A0A494C100 DNA helicase, Homo sapiens

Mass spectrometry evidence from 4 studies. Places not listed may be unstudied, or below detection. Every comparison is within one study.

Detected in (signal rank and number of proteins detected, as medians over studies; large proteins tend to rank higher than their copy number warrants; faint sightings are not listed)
* MAST109 cells [rank 2300 of 8700 (1 study)]
* Mast97 cells [rank 2500 of 8700 (1 study)]
* KCNR cells [rank 3200 of 8700 (1 study)]
* iPSC-derived cardiomyocytes [rank 5300 of 11000 (1 study)]
* PSN1 cells [rank 6000 of 8900 (1 study)]

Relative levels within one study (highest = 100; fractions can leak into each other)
* HEK293T cells 100, HCT116 cells 51, U2OS cells 47, RPE1 cells 33